# Alpha-L-arabinofuranosidase 2 (NCU02343) in Neurospora crassa [Q7S412]

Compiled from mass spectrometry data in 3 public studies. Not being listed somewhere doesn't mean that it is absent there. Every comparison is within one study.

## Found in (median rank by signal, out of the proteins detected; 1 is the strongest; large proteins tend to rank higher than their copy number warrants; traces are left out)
mycelium — no. 1000 of 3600 (1 study)
cultured cells — no. 1600 of 3600 (1 study)

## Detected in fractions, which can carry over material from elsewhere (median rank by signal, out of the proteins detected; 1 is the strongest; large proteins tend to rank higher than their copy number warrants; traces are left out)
cultured cells, secretome — no. 9 of 30 (1 study)